== Pseudomonas aeruginosa PA1377, N-acetyltransferase domain-containing protein ==

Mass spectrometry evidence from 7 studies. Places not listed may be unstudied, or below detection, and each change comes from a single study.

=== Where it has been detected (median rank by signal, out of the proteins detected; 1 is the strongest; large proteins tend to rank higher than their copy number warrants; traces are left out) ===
* cultured cells (Pseudomonas aeruginosa with Pseudomonas phage WCHPA-P1) [rank 1500 of 3400 (1 study)]
* cultured cells [rank 1600 of 3300 (5 studies, 1100 to 2200)]
* cultured cells (Pseudomonas aeruginosa with Pseudomonas phage phiKZ) [rank 1800 of 2700 (1 study)]